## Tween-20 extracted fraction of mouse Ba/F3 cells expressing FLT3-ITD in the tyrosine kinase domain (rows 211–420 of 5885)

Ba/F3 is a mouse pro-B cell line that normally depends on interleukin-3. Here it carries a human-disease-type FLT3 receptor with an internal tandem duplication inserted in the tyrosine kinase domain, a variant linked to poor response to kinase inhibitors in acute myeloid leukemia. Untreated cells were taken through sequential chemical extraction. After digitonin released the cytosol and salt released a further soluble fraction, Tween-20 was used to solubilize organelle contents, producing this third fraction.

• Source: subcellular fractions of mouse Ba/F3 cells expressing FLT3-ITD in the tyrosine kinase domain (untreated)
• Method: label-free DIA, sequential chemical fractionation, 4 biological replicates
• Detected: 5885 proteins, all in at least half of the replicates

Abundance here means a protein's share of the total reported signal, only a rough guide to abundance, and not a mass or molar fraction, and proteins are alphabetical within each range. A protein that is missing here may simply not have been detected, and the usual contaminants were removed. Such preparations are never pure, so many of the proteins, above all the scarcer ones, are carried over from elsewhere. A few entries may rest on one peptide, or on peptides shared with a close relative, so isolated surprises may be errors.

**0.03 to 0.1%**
Acaa2 (3-ketoacyl-CoA thiolase, mitochondrial) [Q8BWT1]: known location: mitochondrion; Acadl (Long-chain specific acyl-CoA dehydrogenase, mitochondrial) [P51174]: known location: mitochondrion; Acadm (Medium-chain specific acyl-CoA dehydrogenase, mitochondrial) [P45952]: known location: mitochondrion; Acads (Short-chain specific acyl-CoA dehydrogenase, mitochondrial) [Q07417]: known location: mitochondrion; Acot13 (Acyl-coenzyme A thioesterase 13) [Q9CQR4]: known location: cytoplasm and cytosol; Acsf2 (Medium-chain acyl-CoA ligase ACSF2, mitochondrial) [Q8VCW8]: known location: mitochondrion; Acsl1 (Long-chain-fatty-acid--CoA ligase 1) [P41216]: known location: mitochondrion and peroxisome; Acsl4 (Long-chain-fatty-acid--CoA ligase 4) [Q9QUJ7]: known location: mitochondrion and peroxisome; Actr2 (Actin-related protein 2) [P61161]: known location: cytoplasm and cytoskeleton; Actr3 (Actin-related protein 3) [Q99JY9]: known location: cytoplasm and cytoskeleton; Adpgk (ADP-dependent glucokinase) [Q8VDL4]: known location: secreted; Agps (Alkyldihydroxyacetonephosphate synthase, peroxisomal) [Q8C0I1]: known location: peroxisome; Aldh18a1 (Delta-1-pyrroline-5-carboxylate synthase) [Q9Z110]: known location: mitochondrion; Amacr (Alpha-methylacyl-CoA racemase) [O09174]: known location: peroxisome and mitochondrion; Anp32a (Acidic leucine-rich nuclear phosphoprotein 32 family member A) [O35381]: known location: nucleus and cytoplasm.
Anp32b (Acidic leucine-rich nuclear phosphoprotein 32 family member B) [Q9EST5]: known location: nucleus; Apmap (Adipocyte plasma membrane-associated protein) [Q9D7N9]: known location: membrane; Arcn1 (Coatomer subunit delta) [Q5XJY5]: known location: cytoplasm and Golgi; Arhgdib (Rho GDP-dissociation inhibitor 2) [Q61599]: known location: cytoplasm and cytosol; Arl1 (ADP-ribosylation factor-like protein 1) [P61211]: known location: Golgi and membrane; Arl6ip5 (PRA1 family protein 3) [Q8R5J9]: known location: endoplasmic reticulum and cell membrane; Arl8b (ADP-ribosylation factor-like protein 8B) [Q9CQW2]: known location: late endosome membrane and lysosome; Arpc4 (Actin-related protein 2/3 complex subunit 4) [P59999]: known location: cytoplasm and cytoskeleton; Arpc5 (Actin-related protein 2/3 complex subunit 5) [Q9CPW4]: known location: cytoplasm and cytoskeleton; Arsb (Arylsulfatase B) [P50429]: known location: lysosome and cell surface; Asah1 (Acid ceramidase) [Q9WV54]: known location: lysosome and secreted; Asph (Aspartyl/asparaginyl beta-hydroxylase) [Q8BSY0]: known location: endoplasmic reticulum and sarcoplasmic reticulum membrane; Atox1 (Copper transport protein ATOX1) [O08997]; Bri3bp (BRI3-binding protein) [Q8BXV2]: known location: mitochondrion; Brwd1 (Bromodomain and WD repeat-containing protein 1) [Q921C3]: known location: cytoplasm and nucleus.
Capza1 (F-actin-capping protein subunit alpha-1) [P47753]: known location: cytoplasm and cytoskeleton; Capzb (F-actin-capping protein subunit beta) [P47757]: known location: cytoplasm and cytoskeleton; Cct8 (T-complex protein 1 subunit theta) [P42932]: known location: cytoplasm and cytoskeleton; Cd47 (Leukocyte surface antigen CD47) [Q61735]: known location: cell membrane; Cd63 (CD63 antigen) [P41731]: known location: cell membrane and lysosome; Clic1 (Chloride intracellular channel protein 1) [Q9Z1Q5]: known location: nucleus and cytoplasm; Clint1 (Clathrin interactor 1) [Q99KN9]: known location: cytoplasm and perinuclear region; Clpp (ATP-dependent Clp protease proteolytic subunit, mitochondrial) [O88696]: known location: mitochondrion; Cltc (Clathrin heavy chain 1) [Q68FD5]: known location: cytoplasmic vesicle membrane and membrane; Clybl (Citramalyl-CoA lyase, mitochondrial) [Q8R4N0]: known location: mitochondrion; Copa (Coatomer subunit alpha) [Q8CIE6]: known location: cytoplasm and Golgi; Copb1 (Coatomer subunit beta) [Q9JIF7]: known location: cytoplasm and Golgi; Copz1 (Coatomer subunit zeta-1) [P61924]: known location: cytoplasm and Golgi; Coro1a (Coronin-1A) [O89053]: known location: cytoplasm and cytoskeleton; Creg1 (Protein CREG1) [O88668]: known location: secreted.
Ctsa (Lysosomal protective protein) [P16675]: known location: lysosome; Ctsb (Cathepsin B) [P10605]: known location: lysosome and melanosome; Ctsc (Dipeptidyl peptidase 1) [P97821]: known location: lysosome; Ddx5 (Probable ATP-dependent RNA helicase DDX5) [Q61656]: known location: nucleus and nucleolus; Dhx9 (ATP-dependent RNA helicase A) [O70133]: known location: nucleus and nucleoplasm; Diablo (Diablo IAP-binding mitochondrial protein) [Q9JIQ3]: known location: mitochondrion and cytoplasm; Dnajc3 (DnaJ homolog subfamily C member 3) [Q91YW3]: known location: endoplasmic reticulum; Ech1 (Delta(3,5)-Delta(2,4)-dienoyl-CoA isomerase, mitochondrial) [O35459]: known location: mitochondrion and peroxisome; Eef1d (Elongation factor 1-delta) [P57776]: known location: nucleus; Eef2 (Elongation factor 2) [P58252]: known location: cytoplasm and nucleus; Elavl1 (ELAV-like protein 1) [P70372]: known location: cytoplasm and nucleus; Epx (Eosinophil peroxidase) [P49290]: known location: cytoplasmic granule; Esyt1 (Extended synaptotagmin-1) [Q3U7R1]: known location: endoplasmic reticulum and cell membrane; F10 (Coagulation factor X) [O88947]: known location: secreted; Fabp5 (Fatty acid-binding protein 5) [Q05816]: known location: cytoplasm and nucleus.
Fam49b; Fau (Ubiquitin-like FUBI-ribosomal protein eS30 fusion protein) [P62862]: known location: nucleus and cytoplasm; Fermt3 (Fermitin family homolog 3) [Q8K1B8]: known location: cell projection and podosome; Fth1 (Ferritin heavy chain) [P09528]: known location: cytoplasm and cytoplasmic vesicle; Fubp1 (Far upstream element-binding protein 1) [Q91WJ8]: known location: nucleus; Fv4 (Retrovirus-related Env polyprotein from Fv-4 locus) [P11370]; Gatd3a; Gdi2 (Rab GDP dissociation inhibitor beta) [Q61598]: known location: cytoplasm and membrane; Gfer (FAD-linked sulfhydryl oxidase ALR) [P56213]: known location: mitochondrion; Ggh (Gamma-glutamyl hydrolase) [Q9Z0L8]: known location: secreted and extracellular space; Gnb1 (Guanine nucleotide-binding protein G(I)/G(S)/G(T) subunit beta-1) [P62874]; Gng12 (Guanine nucleotide-binding protein G(I)/G(S)/G(O) subunit gamma-12) [Q9DAS9]: known location: cell membrane; Gnpat (Dihydroxyacetone phosphate acyltransferase) [P98192]: known location: peroxisome; Golph3 (Golgi phosphoprotein 3) [Q9CRA5]: known location: Golgi and mitochondrion; Gpi (Glucose-6-phosphate isomerase) [P06745]: known location: cytoplasm and secreted.
Grpel1 (GrpE protein homolog 1, mitochondrial) [Q99LP6]: known location: mitochondrion; Gsto1 (Glutathione S-transferase omega-1) [O09131]: known location: cytoplasm and cytosol; Gzmb (Granzyme B(G,H)) [P04187]: known location: secreted and cytolytic granule; H6pd (GDH/6PGL endoplasmic bifunctional protein) [Q8CFX1]: known location: endoplasmic reticulum; Hadha (Trifunctional enzyme subunit alpha, mitochondrial) [Q8BMS1]: known location: mitochondrion; Hadhb (Trifunctional enzyme subunit beta, mitochondrial) [Q99JY0]: known location: mitochondrion and endoplasmic reticulum; Hmgcl (Hydroxymethylglutaryl-CoA lyase, mitochondrial) [P38060]: known location: mitochondrion and peroxisome; Hnrnpdl (Heterogeneous nuclear ribonucleoprotein D-like) [Q9Z130]: known location: nucleus and cytoplasm; Hnrnpm (Heterogeneous nuclear ribonucleoprotein M) [Q9D0E1]: known location: nucleus; Hnrnpul2 (Heterogeneous nuclear ribonucleoprotein U-like protein 2) [Q00PI9]: known location: nucleus; Hsd17b10 (3-hydroxyacyl-CoA dehydrogenase type-2) [O08756]: known location: mitochondrion; Hsd17b7 (3-keto-steroid reductase/17-beta-hydroxysteroid dehydrogenase 7) [O88736]: known location: endoplasmic reticulum; Htra2 (Serine protease HTRA2, mitochondrial) [Q9JIY5]: known location: mitochondrion; Iars2 (Isoleucine--tRNA ligase, mitochondrial) [Q8BIJ6]: known location: mitochondrion; Ide (Insulin-degrading enzyme) [Q9JHR7]: known location: cytoplasm and cytosol.
Idh3g (Isocitrate dehydrogenase [NAD] subunit gamma 1, mitochondrial) [P70404]: known location: mitochondrion; Igfbp4 (Insulin-like growth factor-binding protein 4) [P47879]: known location: secreted; Itga4 (Integrin alpha-4) [Q00651]: known location: membrane; Itgb1 (Integrin beta-1) [P09055]: known location: cell membrane and cell projection; Kdelc1; Khsrp (Far upstream element-binding protein 2) [Q3U0V1]: known location: nucleus and cytoplasm; Lamp1 (Lysosome-associated membrane glycoprotein 1) [P11438]: known location: lysosome and endosome membrane; Lmnb1 (Lamin-B1) [P14733]: known location: nucleus; Lonp1 (Lon protease homolog, mitochondrial) [Q8CGK3]: known location: mitochondrion; M6pr (Cation-dependent mannose-6-phosphate receptor) [P24668]: known location: lysosome; Map3k19 (Mitogen-activated protein kinase kinase kinase 19) [E9Q3S4]; Mcm2 (DNA replication licensing factor MCM2) [P97310]: known location: nucleus and chromosome; Mdh1 (Malate dehydrogenase, cytoplasmic) [P14152]: known location: cytoplasm and cytosol; Minpp1 (Multiple inositol polyphosphate phosphatase 1) [Q9Z2L6]: known location: endoplasmic reticulum and secreted; Msn (Moesin) [P26041]: known location: cell membrane and cytoplasm.
Mthfd2 (Bifunctional methylenetetrahydrofolate dehydrogenase/cyclohydrolase, mitochondrial) [P18155]: known location: mitochondrion; Myh9 (Myosin-9) [Q8VDD5]: known location: cytoplasm and cytoskeleton; Naglu; Napsa (Napsin-A) [O09043]: known location: secreted; Naxe (NAD(P)H-hydrate epimerase) [Q8K4Z3]: known location: mitochondrion and secreted; Nceh1 (Neutral cholesterol ester hydrolase 1) [Q8BLF1]: known location: cell membrane and microsome; Ncstn (Nicastrin) [P57716]: known location: membrane and cytoplasmic vesicle membrane; Ndufs1 (NADH-ubiquinone oxidoreductase 75 kDa subunit, mitochondrial) [Q91VD9]: known location: mitochondrion; Nfu1 (NFU1 iron-sulfur cluster scaffold homolog, mitochondrial) [Q9QZ23]: known location: mitochondrion and cytoplasm; Nolc1 (Nucleolar and coiled-body phosphoprotein 1) [E9Q5C9]: known location: nucleus and nucleolus; Nsf (Vesicle-fusing ATPase) [P46460]: known location: cytoplasm; Nt5c3a (Cytosolic 5'-nucleotidase 3A) [Q9D020]: known location: cytoplasm; Park7 (Parkinson disease protein 7 homolog) [Q99LX0]: known location: cell membrane and cytoplasm; Pcca (Propionyl-CoA carboxylase alpha chain, mitochondrial) [Q91ZA3]: known location: mitochondrion; Pck2 (Phosphoenolpyruvate carboxykinase [GTP], mitochondrial) [Q8BH04]: known location: mitochondrion.
Pcna (Proliferating cell nuclear antigen) [P17918]: known location: nucleus; Pecr (Peroxisomal trans-2-enoyl-CoA reductase) [Q99MZ7]: known location: peroxisome; Pgd (6-phosphogluconate dehydrogenase, decarboxylating) [Q9DCD0]: known location: cytoplasm; Pitrm1 (Presequence protease, mitochondrial) [Q8K411]: known location: mitochondrion; Plch1 (1-phosphatidylinositol 4,5-bisphosphate phosphodiesterase eta-1) [Q4KWH5]: known location: cytoplasm and membrane; Pmpcb (Mitochondrial-processing peptidase subunit beta) [Q9CXT8]: known location: mitochondrion; Pofut1 (GDP-fucose protein O-fucosyltransferase 1) [Q91ZW2]: known location: endoplasmic reticulum; Ppif (Peptidyl-prolyl cis-trans isomerase F, mitochondrial) [Q99KR7]: known location: mitochondrion; Prdx1 (Peroxiredoxin-1) [P35700]: known location: cytoplasm; Prdx4 (Peroxiredoxin-4) [O08807]: known location: cytoplasm and endoplasmic reticulum; Prdx6 (Peroxiredoxin-6) [O08709]: known location: cytoplasm and lysosome; Prrc1 (Protein PRRC1) [Q3UPH1]: known location: Golgi and cytoplasm; Psap (Prosaposin) [Q61207]: known location: secreted and lysosome; Psat1 (Phosphoserine aminotransferase) [Q99K85]; Ptbp1 (Polypyrimidine tract-binding protein 1) [P17225]: known location: nucleus.
Ptges3 (Prostaglandin E synthase 3) [Q9R0Q7]: known location: cytoplasm; Ptprc (Receptor-type tyrosine-protein phosphatase C) [P06800]: known location: cell membrane and membrane raft; Rab10 (Ras-related protein Rab-10) [P61027]: known location: cytoplasmic vesicle membrane and Golgi; Rab14 (Ras-related protein Rab-14) [Q91V41]: known location: recycling endosome and early endosome membrane; Rab15 (Ras-related protein Rab-15) [Q8K386]: known location: cell membrane; Rab1b (Ras-related protein Rab-1B) [Q9D1G1]: known location: cytoplasm and membrane; Rab33b (Ras-related protein Rab-33B) [O35963]: known location: Golgi and preautophagosomal structure membrane; Rab35 (Ras-related protein Rab-35) [Q6PHN9]: known location: cell membrane and membrane; Rab8b (Ras-related protein Rab-8B) [P61028]: known location: cell membrane and cytoplasmic vesicle; Rack1 (Small ribosomal subunit protein RACK1) [P68040]: known location: cell membrane and cytoplasm; Raly (RNA-binding protein Raly) [Q64012]: known location: nucleus; Ran (GTP-binding nuclear protein Ran) [P62827]: known location: nucleus and cytoplasm; Rangap1 (Ran GTPase-activating protein 1) [P46061]: known location: cytoplasm and nucleus; Rap1a (Ras-related protein Rap-1A) [P62835]: known location: cell membrane and cell junction; Rcc2 (Protein RCC2) [Q8BK67]: known location: nucleus and nucleolus.
Rcn2 (Reticulocalbin-2) [Q8BP92]: known location: endoplasmic reticulum; Reep5 (Receptor expression-enhancing protein 5) [Q60870]: known location: endoplasmic reticulum and sarcoplasmic reticulum membrane; Rpl12 (Large ribosomal subunit protein uL11) [P35979]: known location: cytoplasm; Rpl13 (Large ribosomal subunit protein eL13) [P47963]: known location: cytoplasm; Rpl14 (Large ribosomal subunit protein eL14) [Q9CR57]: known location: cytoplasm; Rpl17 (Large ribosomal subunit protein uL22) [Q9CPR4]: known location: cytoplasm; Rpl26 (Large ribosomal subunit protein uL24) [P61255]: known location: cytoplasm; Rpl27 (Large ribosomal subunit protein eL27) [P61358]: known location: cytoplasm and cytosol; Rpl27a (Large ribosomal subunit protein uL15) [P14115]: known location: cytoplasm; Rpl4 (Large ribosomal subunit protein uL4) [Q9D8E6]: known location: cytoplasm; Rpl6 (Large ribosomal subunit protein eL6) [P47911]: known location: cytoplasm and cytosol; Rplp0 (Large ribosomal subunit protein uL10) [P14869]: known location: nucleus and cytoplasm; Rps13 (Small ribosomal subunit protein uS15) [P62301]: known location: cytoplasm and nucleus; Rps14 (Small ribosomal subunit protein uS11) [P62264]: known location: cytoplasm and nucleus; Rps25 (Small ribosomal subunit protein eS25) [P62852]: known location: cytoplasm.
Rps28 (Small ribosomal subunit protein eS28) [P62858]: known location: cytoplasm and cytosol; Rps3 (Small ribosomal subunit protein uS3) [P62908]: known location: cytoplasm and nucleus; Rps3a (Small ribosomal subunit protein eS1) [P97351]: known location: cytoplasm and nucleus; Rps6 (Small ribosomal subunit protein eS6) [P62754]: known location: cytoplasm and nucleus; Rps8 (Small ribosomal subunit protein eS8) [P62242]: known location: cytoplasm and membrane; Rps9 (Small ribosomal subunit protein uS4) [Q6ZWN5]: known location: cytoplasm and nucleus; S100a9 (Protein S100-A9) [P31725]: known location: secreted and cytoplasm; Sarnp (SAP domain-containing ribonucleoprotein) [Q9D1J3]: known location: nucleus; Sdf4 (45 kDa calcium-binding protein) [Q61112]: known location: Golgi; Selenof (Selenoprotein F) [Q9ERR7]: known location: endoplasmic reticulum; Sep-02; Set (Protein SET) [Q9EQU5]: known location: cytoplasm and cytosol; Sf3b1 (Splicing factor 3B subunit 1) [Q99NB9]: known location: nucleus; Sf3b3 (Splicing factor 3B subunit 3) [Q921M3]: known location: nucleus; Sigmar1 (Sigma non-opioid intracellular receptor 1) [O55242]: known location: nucleus and cytoplasmic vesicle.
Sil1 (Nucleotide exchange factor SIL1) [Q9EPK6]: known location: endoplasmic reticulum; Slc2a1 (Solute carrier family 2, facilitated glucose transporter member 1) [P17809]: known location: cell membrane and photoreceptor inner segment; Snrnp70 (U1 small nuclear ribonucleoprotein 70 kDa) [Q62376]: known location: nucleus and nucleoplasm; Snrpd2 (Small nuclear ribonucleoprotein Sm D2) [P62317]: known location: cytoplasm and cytosol; Snrpe (Small nuclear ribonucleoprotein E) [P62305]: known location: cytoplasm and cytosol; Snrpg (Small nuclear ribonucleoprotein G) [P62309]: known location: cytoplasm and cytosol; Snx2 (Sorting nexin-2) [Q9CWK8]: known location: early endosome membrane and cell projection; Srsf3 (Serine/arginine-rich splicing factor 3) [P84104]: known location: nucleus and cytoplasm; Ssb (Lupus La protein homolog) [P32067]: known location: nucleus; St13 (Hsc70-interacting protein) [Q99L47]: known location: cytoplasm; Stip1 (Stress-induced-phosphoprotein 1) [Q60864]: known location: cytoplasm and nucleus; Stmn1 (Stathmin) [P54227]: known location: cytoplasm and cytoskeleton; Sucla2 (Succinate--CoA ligase [ADP-forming] subunit beta, mitochondrial) [Q9Z2I9]: known location: mitochondrion; Syncrip (Heterogeneous nuclear ribonucleoprotein Q) [Q7TMK9]: known location: nucleus and nucleoplasm; Timm13 (Mitochondrial import inner membrane translocase subunit Tim13) [P62075]: known location: mitochondrion.
Timm44 (Mitochondrial import inner membrane translocase subunit TIM44) [O35857]: known location: mitochondrion; Tkt (Transketolase) [P40142]; Tln1 (Talin-1) [P26039]: known location: cell projection and ruffle membrane; Tmem263 (Transmembrane protein 263) [Q9DAM7]: known location: membrane; Tpd52 (Tumor protein D52) [Q62393]; Tpt1 (Translationally-controlled tumor protein) [P63028]: known location: cytoplasm; Tra2b (Transformer-2 protein homolog beta) [P62996]: known location: nucleus; U2af1 (Splicing factor U2AF 35 kDa subunit) [Q9D883]: known location: nucleus; Ube2n (Ubiquitin-conjugating enzyme E2 N) [P61089]: known location: nucleus and cytoplasm; Ubqln1 (Ubiquilin-1) [Q8R317]: known location: nucleus and cytoplasm; Ufm1 (Ubiquitin-fold modifier 1) [P61961]: known location: nucleus and cytoplasm; Vamp5 (Vesicle-associated membrane protein 5) [Q9Z2P8]: known location: cell membrane and endomembrane system; Vapa (Vesicle-associated membrane protein-associated protein A) [Q9WV55]: known location: endoplasmic reticulum and cell membrane; Vps13a (Intermembrane lipid transfer protein VPS13A) [Q5H8C4]: known location: mitochondrion and endoplasmic reticulum; Vps35 (Vacuolar protein sorting-associated protein 35) [Q9EQH3]: known location: cytoplasm and membrane.